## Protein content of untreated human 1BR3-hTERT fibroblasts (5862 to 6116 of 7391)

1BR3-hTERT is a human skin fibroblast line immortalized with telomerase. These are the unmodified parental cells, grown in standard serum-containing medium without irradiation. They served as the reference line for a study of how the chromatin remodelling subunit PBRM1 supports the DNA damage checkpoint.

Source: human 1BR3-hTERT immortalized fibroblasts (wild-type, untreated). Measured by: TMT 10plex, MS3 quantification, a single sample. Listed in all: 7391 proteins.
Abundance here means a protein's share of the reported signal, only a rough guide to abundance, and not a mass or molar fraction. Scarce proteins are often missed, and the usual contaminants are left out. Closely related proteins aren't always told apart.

| gene name | protein name | share (ppm) |
| --- | --- | --- |
| MAPRE3 | Microtubule-associated protein RP/EB family member 3 | 16 |
| MICA | MHC class I polypeptide-related sequence A | 16 |
| DPY19L3 | Protein C-mannosyl-transferase DPY19L3 | 16 |
| OARD1 | ADP-ribose glycohydrolase OARD1 | 16 |
| MSI2 | RNA-binding protein Musashi homolog 2 | 16 |
| CDKN3 | Cyclin-dependent kinase inhibitor 3 | 16 |
| FAM133B | Protein FAM133B | 16 |
| ATRN | Attractin | 16 |
| EVA1B | Protein eva-1 homolog B | 16 |
| TRPC4 | Short transient receptor potential channel 4 | 16 |
| HMGXB4 | HMG domain-containing protein 4 | 16 |
| KAT6A | Histone acetyltransferase KAT6A | 16 |
| TRMT61A | tRNA (adenine(58)-N(1))-methyltransferase catalytic subunit TRMT61A | 15 |
| TRPT1 | tRNA 2'-phosphotransferase 1 | 15 |
| RAB27B | Ras-related protein Rab-27B | 15 |
| PCNX3 | Pecanex-like protein 3 | 15 |
| COMMD10 | COMM domain-containing protein 10 | 15 |
| TAF10 | Transcription initiation factor TFIID subunit 10 | 15 |
| LPIN3 | Phosphatidate phosphatase LPIN3 | 15 |
| GPR176 | G-protein coupled receptor 176 | 15 |
| NEURL4 | Neuralized-like protein 4 | 15 |
| C11orf54 | Ester hydrolase C11orf54 | 15 |
| TAF8 | Transcription initiation factor TFIID subunit 8 | 15 |
| YAE1 | Protein YAE1 homolog | 15 |
| FAIM | Fas apoptotic inhibitory molecule 1 | 15 |
| SPTY2D1 | Protein SPT2 homolog | 15 |
| GCDH | Glutaryl-CoA dehydrogenase, mitochondrial | 15 |
| MED6 | Mediator of RNA polymerase II transcription subunit 6 | 15 |
| C2CD2L | Phospholipid transfer protein C2CD2L | 15 |
| ELOVL5 | Very long chain fatty acid elongase 5 | 15 |
| NIPSNAP1 | Protein NipSnap homolog 1 | 15 |
| BOD1 | Biorientation of chromosomes in cell division protein 1 | 15 |
| CEP192 | Centrosomal protein of 192 kDa | 15 |
| SLC6A15 | Sodium-dependent neutral amino acid transporter B(0)AT2 | 15 |
| ZCCHC24 | Zinc finger CCHC domain-containing protein 24 | 15 |
| CAMKK2 | Calcium/calmodulin-dependent protein kinase kinase 2 | 15 |
| CA12 | Carbonic anhydrase 12 | 15 |
| STEAP2 | Metalloreductase STEAP2 | 15 |
| SELENOM | Selenoprotein M | 15 |
| TANC1 | Protein TANC1 | 15 |
| KIAA1191 | Putative monooxygenase p33MONOX | 15 |
| PLPP1 | Phospholipid phosphatase 1 | 15 |
| MT-ND4 | NADH-ubiquinone oxidoreductase chain 4 | 15 |
| PLEKHA2 | Pleckstrin homology domain-containing family A member 2 | 15 |
| PSMB9 | Proteasome subunit beta type-9 | 15 |
| ST3GAL4 | CMP-N-acetylneuraminate-beta-galactosamide-alpha-2,3-sialyltransferase 4 | 15 |
| SCARB1 | Scavenger receptor class B member 1 | 15 |
| IREB2 | Iron-responsive element-binding protein 2 | 15 |
| SHROOM1 | Protein Shroom1 | 15 |
| PPT2 | Lysosomal thioesterase PPT2 | 15 |
| CARNMT1 | Carnosine N-methyltransferase | 15 |
| BRPF3 | Bromodomain and PHD finger-containing protein 3 | 15 |
| FAM210B | Protein FAM210B, mitochondrial | 15 |
| CPQ | Carboxypeptidase Q | 15 |
| NABP2 | SOSS complex subunit B1 | 15 |
| FADS2 | Acyl-CoA 6-desaturase | 15 |
| YBEY | Endoribonuclease YbeY | 15 |
| ARHGEF6 | Rho guanine nucleotide exchange factor 6 | 15 |
| ANKRD11 | Ankyrin repeat domain-containing protein 11 | 15 |
| ITGB1BP1 | Integrin beta-1-binding protein 1 | 15 |
| MAP1LC3B | Microtubule-associated protein 1 light chain 3 beta | 15 |
| EVI2B | Protein EVI2B | 15 |
| PLCD3 | 1-phosphatidylinositol 4,5-bisphosphate phosphodiesterase delta-3 | 15 |
| GPATCH2 | G patch domain-containing protein 2 | 15 |
| MT-ND5 | NADH-ubiquinone oxidoreductase chain 5 | 15 |
| PIAS2 | E3 SUMO-protein ligase PIAS2 | 15 |
| TACO1 | Translational activator of cytochrome c oxidase 1 | 15 |
| RSPRY1 | RING finger and SPRY domain-containing protein 1 | 15 |
| TEFM | Transcription elongation factor, mitochondrial | 15 |
| RMI2 | RecQ-mediated genome instability protein 2 | 15 |
| MSRB2 | Methionine-R-sulfoxide reductase B2, mitochondrial | 15 |
| PET117 | Protein PET117 homolog, mitochondrial | 15 |
| VEZT | Vezatin | 15 |
| KLHL8 | Kelch-like protein 8 | 15 |
| CMC4 | Cx9C motif-containing protein 4 | 15 |
| NUS1 | Dehydrodolichyl diphosphate synthase complex subunit NUS1 | 15 |
| EDRF1 | Erythroid differentiation-related factor 1 | 15 |
| NECAP1 | Adaptin ear-binding coat-associated protein 1 | 15 |
| DNAJB9 | DnaJ homolog subfamily B member 9 | 15 |
| BMPR2 | Bone morphogenetic protein receptor type-2 | 15 |
| PNPLA8 | Calcium-independent phospholipase A2-gamma | 15 |
| ARL6 | ADP-ribosylation factor-like protein 6 | 15 |
| ZFYVE26 | Zinc finger FYVE domain-containing protein 26 | 14 |
| CUSTOS | Protein CUSTOS | 14 |
| SYT11 | Synaptotagmin-11 | 14 |
| SCARA3 | Scavenger receptor class A member 3 | 14 |
| RFXAP | Regulatory factor X-associated protein | 14 |
| GLT8D2 | Glycosyltransferase 8 domain-containing protein 2 | 14 |
| TOR2A | Torsin-2A | 14 |
| RPAP2 | Putative RNA polymerase II subunit B1 CTD phosphatase RPAP2 | 14 |
| ZBTB7B | Zinc finger and BTB domain-containing protein 7B | 14 |
| SLC25A17 | Peroxisomal membrane protein PMP34 | 14 |
| CHSY1 | Chondroitin sulfate synthase 1 | 14 |
| PCBD1 | Pterin-4-alpha-carbinolamine dehydratase | 14 |
| TXNDC11 | Thioredoxin domain-containing protein 11 | 14 |
| GJC1 | Gap junction gamma-1 protein | 14 |
| TIMM21 | Mitochondrial import inner membrane translocase subunit Tim21 | 14 |
| GDPD1 | Lysophospholipase D GDPD1 | 14 |
| CHRAC1 | Chromatin accessibility complex protein 1 | 14 |
| NEIL2 | Endonuclease 8-like 2 | 14 |
| PLEKHO1 | Pleckstrin homology domain-containing family O member 1 | 14 |
| GALNT16 | Polypeptide N-acetylgalactosaminyltransferase 16 | 14 |
| FBLN5 | Fibulin-5 | 14 |
| CBX4 | E3 SUMO-protein ligase CBX4 | 14 |
| MON1B | Vacuolar fusion protein MON1 homolog B | 14 |
| UXS1 | UDP-glucuronic acid decarboxylase 1 | 14 |
| METTL15 | 12S rRNA N(4)-cytidine methyltransferase METTL15 | 14 |
| GARRE1 | Granule associated Rac and RHOG effector protein 1 | 14 |
| TRPM7 | Transient receptor potential cation channel subfamily M member 7 | 14 |
| PIKFYVE | 1-phosphatidylinositol 3-phosphate 5-kinase | 14 |
| KLHDC3 | Kelch domain-containing protein 3 | 14 |
| KLHDC4 | Kelch domain-containing protein 4 | 14 |
| SNX21 | Sorting nexin-21 | 14 |
| TRADD | Tumor necrosis factor receptor type 1-associated DEATH domain protein | 14 |
| EPHA4 | Ephrin type-A receptor 4 | 14 |
| STARD9 | StAR-related lipid transfer protein 9 | 14 |
| CCDC97 | Coiled-coil domain-containing protein 97 | 14 |
| AP5Z1 | AP-5 complex subunit zeta-1 | 14 |
| GSTCD | Glutathione S-transferase C-terminal domain-containing protein | 14 |
| ARRB1 | Beta-arrestin-1 | 14 |
| BTN2A1 | Butyrophilin subfamily 2 member A1 | 14 |
| KIT | Mast/stem cell growth factor receptor Kit | 14 |
| CCDC71L | Coiled-coil domain-containing protein 71L | 14 |
| CCDC85C | Coiled-coil domain-containing protein 85C | 14 |
| DPP8 | Dipeptidyl peptidase 8 | 14 |
| NUDT19 | Acyl-coenzyme A diphosphatase NUDT19 | 14 |
| ASCC1 | Activating signal cointegrator 1 complex subunit 1 | 14 |
| IQSEC1 | IQ motif and SEC7 domain-containing protein 1 | 14 |
| PPCDC | Phosphopantothenoylcysteine decarboxylase | 14 |
| KCTD9 | BTB/POZ domain-containing protein KCTD9 | 14 |
| XYLT2 | Xylosyltransferase 2 | 14 |
| ADIPOR1 | Adiponectin receptor protein 1 | 14 |
| MNT | Max-binding protein MNT | 14 |
| LDAH | Lipid droplet-associated hydrolase | 14 |
| DHX34 | Probable ATP-dependent RNA helicase DHX34 | 14 |
| CCDC92 | Coiled-coil domain-containing protein 92 | 14 |
| LIMK1 | LIM domain kinase 1 | 14 |
| KMT2B | Histone-lysine N-methyltransferase 2B | 14 |
| GPR161 | G-protein coupled receptor 161 | 14 |
| MTRES1 | Mitochondrial transcription rescue factor 1 | 14 |
| RBMX2 | RNA-binding motif protein, X-linked 2 | 14 |
| POLR2I | DNA-directed RNA polymerase II subunit RPB9 | 14 |
| TTC33 | Tetratricopeptide repeat protein 33 | 14 |
| TMEM106C | Transmembrane protein 106C | 14 |
| TRAF7 | E3 ubiquitin-protein ligase TRAF7 | 14 |
| AP1S1 | AP-1 complex subunit sigma-1A | 14 |
| BOLA1 | BolA-like protein 1 | 14 |
| FBXO21 | F-box only protein 21 | 14 |
| PIBF1 | Progesterone-induced-blocking factor 1 | 14 |
| TRPM4 | Transient receptor potential cation channel subfamily M member 4 | 14 |
| PTDSS2 | Phosphatidylserine synthase 2 | 14 |
| DNAJC30 | DnaJ homolog subfamily C member 30, mitochondrial | 14 |
| SIRT3 | NAD-dependent protein deacetylase sirtuin-3, mitochondrial | 14 |
| FBXO45 | F-box/SPRY domain-containing protein 1 | 14 |
| OXTR | Oxytocin receptor | 14 |
| TIMM10B | Mitochondrial import inner membrane translocase subunit Tim10 B | 14 |
| PWWP2A | PWWP domain-containing protein 2A | 14 |
| PKNOX1 | Homeobox protein PKNOX1 | 14 |
| BTD | Biotinidase | 14 |
| SLC4A4 | Electrogenic sodium bicarbonate cotransporter 1 | 14 |
| KIF18B | Kinesin-like protein KIF18B | 14 |
| LAMA2 | Laminin subunit alpha-2 | 14 |
| SPRED1 | Sprouty-related, EVH1 domain-containing protein 1 | 14 |
| UBE2D1 | Ubiquitin-conjugating enzyme E2 D1 | 14 |
| CUTC | Copper homeostasis protein cutC homolog | 14 |
| NME2P1 | Putative nucleoside diphosphate kinase | 14 |
| MAFF | Transcription factor MafF | 14 |
| KDM5A | Lysine-specific demethylase 5A | 14 |
| RWDD4 | RWD domain-containing protein 4 | 14 |
| TUBB4A | Tubulin beta-4A chain | 14 |
| PPP2R5B | Serine/threonine-protein phosphatase 2A 56 kDa regulatory subunit beta isoform | 13 |
| MPHOSPH9 | M-phase phosphoprotein 9 | 13 |
| EREG | Proepiregulin | 13 |
| NDEL1 | Nuclear distribution protein nudE-like 1 | 13 |
| ADAMTSL1 | ADAMTS-like protein 1 | 13 |
| DCAF11 | DDB1- and CUL4-associated factor 11 | 13 |
| MTFP1 | Mitochondrial fission process protein 1 | 13 |
| IGFBP3 | Insulin-like growth factor-binding protein 3 | 13 |
| NOTCH2NLB | Notch homolog 2 N-terminal-like protein B | 13 |
| PLEKHF1 | Pleckstrin homology domain-containing family F member 1 | 13 |
| NBEA | Neurobeachin | 13 |
| ZZZ3 | ZZ-type zinc finger-containing protein 3 | 13 |
| RPL26L1 | Ribosomal protein uL24-like | 13 |
| AP4B1 | AP-4 complex subunit beta-1 | 13 |
| MERTK | Tyrosine-protein kinase Mer | 13 |
| PHKA1 | Phosphorylase b kinase regulatory subunit alpha, skeletal muscle isoform | 13 |
| C7orf25 | UPF0415 protein C7orf25 | 13 |
| WDR62 | WD repeat-containing protein 62 | 13 |
| SLC35F6 | Solute carrier family 35 member F6 | 13 |
| EPB41L5 | Band 4.1-like protein 5 | 13 |
| CLIP4 | CAP-Gly domain-containing linker protein 4 | 13 |
| LARP1B | La-related protein 1B | 13 |
| NTN4 | Netrin-4 | 13 |
| MSMO1 | Methylsterol monooxygenase 1 | 13 |
| LYPLAL1 | Lysophospholipase-like protein 1 | 13 |
| NDUFB3 | NADH dehydrogenase [ubiquinone] 1 beta subcomplex subunit 3 | 13 |
| MCUR1 | Mitochondrial calcium uniporter regulator 1 | 13 |
| MITD1 | MIT domain-containing protein 1 | 13 |
| FAM193A | Protein FAM193A | 13 |
| PARP12 | Protein mono-ADP-ribosyltransferase PARP12 | 13 |
| CSPP1 | Centrosome and spindle pole-associated protein 1 | 13 |
| TVP23C | Golgi apparatus membrane protein TVP23 homolog C | 13 |
| FBXO30 | F-box only protein 30 | 13 |
| GBA2 | Non-lysosomal glucosylceramidase | 13 |
| CHEK2 | Serine/threonine-protein kinase Chk2 | 13 |
| TRAPPC6B | Trafficking protein particle complex subunit 6B | 13 |
| PLEKHG4 | Puratrophin-1 | 13 |
| LIX1L | LIX1-like protein | 13 |
| TTC31 | Tetratricopeptide repeat protein 31 | 13 |
| C18orf21 | UPF0711 protein C18orf21 | 13 |
| NFRKB | Nuclear factor related to kappa-B-binding protein | 13 |
| HACE1 | E3 ubiquitin-protein ligase HACE1 | 13 |
| ZNF644 | Zinc finger protein 644 | 13 |
| MRPS24 | Small ribosomal subunit protein uS3m | 13 |
| KRAS | GTPase KRas | 13 |
| ZKSCAN8 | Zinc finger protein with KRAB and SCAN domains 8 | 13 |
| RRAGA | Ras-related GTP-binding protein A | 13 |
| ARL8A | ADP-ribosylation factor-like protein 8A | 13 |
| FARP2 | FERM, ARHGEF and pleckstrin domain-containing protein 2 | 13 |
| ARL4C | ADP-ribosylation factor-like protein 4C | 13 |
| TRIM47 | E3 ubiquitin-protein ligase TRIM47 | 13 |
| RTN2 | Reticulon-2 | 13 |
| RNASEH2C | Ribonuclease H2 subunit C | 13 |
| TMEM9 | Proton-transporting V-type ATPase complex assembly regulator TMEM9 | 13 |
| SEC11C | Signal peptidase complex catalytic subunit SEC11C | 13 |
| AKR1C3 | Aldo-keto reductase family 1 member C3 | 13 |
| EFEMP2 | EGF-containing fibulin-like extracellular matrix protein 2 | 13 |
| SLC25A31 | ADP/ATP translocase 4 | 13 |
| CD82 | CD82 antigen | 13 |
| PET100 | Protein PET100 homolog, mitochondrial | 13 |
| ANKS3 | Ankyrin repeat and SAM domain-containing protein 3 | 13 |
| RNF34 | E3 ubiquitin-protein ligase RNF34 | 13 |
| BRMS1L | Breast cancer metastasis-suppressor 1-like protein | 13 |
| MINDY2 | Ubiquitin carboxyl-terminal hydrolase MINDY-2 | 13 |
| POMGNT2 | Protein O-linked-mannose beta-1,4-N-acetylglucosaminyltransferase 2 | 13 |
| KCTD21 | BTB/POZ domain-containing protein KCTD21 | 13 |
| TCEA3 | Transcription elongation factor A protein 3 | 13 |
| ADAM15 | Disintegrin and metalloproteinase domain-containing protein 15 | 13 |
| SHQ1 | Protein SHQ1 homolog | 13 |
| MCC | Colorectal mutant cancer protein | 13 |
| ABT1 | Activator of basal transcription 1 | 13 |
| RC3H1 | Roquin-1 | 13 |
| SLC1A1 | Excitatory amino acid transporter 3 | 13 |
| UNG | Uracil-DNA glycosylase | 13 |
| RNF10 | E3 ubiquitin-protein ligase RNF10 | 13 |
| PIP4P2 | Type 2 phosphatidylinositol 4,5-bisphosphate 4-phosphatase | 13 |
| EFEMP1 | EGF-containing fibulin-like extracellular matrix protein 1 | 13 |
| RAB5IF | GEL complex subunit OPTI | 13 |
| CRYL1 | Lambda-crystallin homolog | 13 |
| SLC20A1 | Sodium-dependent phosphate transporter 1 | 13 |
| TCEAL8 | Transcription elongation factor A protein-like 8 | 13 |
| TTC7A | Tetratricopeptide repeat protein 7A | 13 |
| DMXL1 | DmX-like protein 1 | 13 |
| CLCN5 | H(+)/Cl(-) exchange transporter 5 | 13 |
| TBC1D17 | TBC1 domain family member 17 | 13 |